== Saccharomyces cerevisiae YLR179C (Uncharacterized protein YLR179C) ==

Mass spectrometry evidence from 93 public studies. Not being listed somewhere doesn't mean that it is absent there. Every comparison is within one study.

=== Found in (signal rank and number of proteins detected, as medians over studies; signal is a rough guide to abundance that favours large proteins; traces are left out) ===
• colonies	no. 320 of 2500 (1 study)
• cultured cells	no. 510 of 2900 (86 studies, middle half 340 to 760)
• meiotic cells	no. 1500 of 2600 (1 study)

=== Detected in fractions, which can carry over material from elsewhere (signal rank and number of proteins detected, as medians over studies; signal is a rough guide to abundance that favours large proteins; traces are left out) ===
• cultured cells, soluble fraction	no. 280 of 2700 (2 studies, 240 to 320)
• cultured cells, cytosol	no. 520 of 2600 (1 study)
• cultured cells, vacuoles	no. 540 of 2000 (1 study)

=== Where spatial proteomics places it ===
• cytosol	yeast cells

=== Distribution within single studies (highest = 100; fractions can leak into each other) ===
• fractions of cultured cells: whole 100, crude membranes 14, carbonate-washed membranes 7, ER membranes, Rtn1 immunoisolation 2
• fractions of cultured cells: 30 kDa filter retentate 100, 50 kDa filter retentate 56, 100 kDa filter retentate 33
• fractions of cultured cells: cytosol 100, 3,000 g pellet 27, 1,000 g pellet 23, 24,000 g pellet 22, down to 78,000 g pellet 2

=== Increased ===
• whi2 deletion vs wild type [Saccharomyces cerevisiae P1 strain colonies grown 4 days on GMA medium]: 1.8x (n=3)
• psr1 psr2 double deletion vs wild type [Saccharomyces cerevisiae P1 strain colonies grown 4 days on GMA medium]: 1.9x (n=3)
• NatB catalytic subunit (naa20) knockout vs wild type, both in synthetic complete medium at 30 °C [BY4741 yeast cells]: 1.7x (n=4)
• ups1Δ vs wild type [Saccharomyces cerevisiae cells grown in synthetic complete glucose medium]: 1.6x (n=4)
• 42 °C for 60 min vs 25 °C, wild type [Saccharomyces cerevisiae cells]: 1.9x (n=3)
• 42 °C for 60 min vs 25 °C, Hsf1-depleted Msn2/4-deleted cells [Saccharomyces cerevisiae cells]: 5.3x (n=3)
• 37 °C for 60 min vs 25 °C, Hsf1-depleted Msn2/4-deleted cells [Saccharomyces cerevisiae cells]: 2x (n=3)
• Hsf1 depletion with Msn2/Msn4 deletion vs wild type, at 37 °C for 60 min [Saccharomyces cerevisiae cells]: 2.5x (n=3); this study has 4 more such comparisons
• spe1 deletion vs wild type, both under 6 h nitrogen starvation [Saccharomyces cerevisiae BY4741 yeast cells]: 1.5x (n=4)
• 41°C for 4 h vs 25°C, in wild-type [Saccharomyces cerevisiae BY4741 cells grown in YPD]: 3x (n=3)
• tif51A-3 eIF5A mutant vs wild-type, both at 25°C [Saccharomyces cerevisiae BY4741 cells grown in YPD]: 4.1x (n=3)
• desiccated and rehydrated soluble fraction vs total lysate [clarified lysate of Saccharomyces cerevisiae BY4742 cells from log-phase culture]: 1.7x (n=3)
• 37 °C vs 23 °C in wild type [mitochondria isolated from Saccharomyces cerevisiae YPH499 cells]: quantified only in WT 37 °C (n=4)

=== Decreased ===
• 46 °C for 30 min vs 25 °C [soluble fraction of Saccharomyces cerevisiae cultures]: 3.8x (n=3)
• 0.45 mM H2O2 (15 min) vs untreated, monosome fraction [sucrose gradient fractions of formaldehyde-crosslinked cytoplasmic extracts from Saccharomyces cerevisiae BY4741 cells]: 3.7x (n=4)
• 10 mM 3-AT (15 min) vs untreated, monosome fraction [sucrose gradient fractions of formaldehyde-crosslinked cytoplasmic extracts from Saccharomyces cerevisiae BY4741 cells]: 2.2x (n=4)
• ethanol vs glucose as carbon source, wild type [Saccharomyces cerevisiae cells]: 4.2x (n=4)
• oleate vs glucose as carbon source [whole cells of Saccharomyces cerevisiae strain BY4741]: 2.2x (n=4)

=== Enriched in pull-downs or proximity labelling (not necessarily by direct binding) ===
• eGFP-Atg8 pull-down (wild-type Ede1) vs untagged control [anti-GFP pull-downs from rapamycin-treated Saccharomyces cerevisiae cells]: quantified only in Atg8 with Ede1 (n=4)

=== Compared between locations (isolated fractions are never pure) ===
• Elo3-isolated ER membranes vs whole cell lysate [Saccharomyces cerevisiae cells expressing Elo3 bait grown in SCD complete medium]: 6.9x lower (n=3)
• Rtn1-isolated ER membranes vs whole cell lysate [Saccharomyces cerevisiae cells expressing Rtn1 bait grown in SCD complete medium]: 4.8x lower (n=3)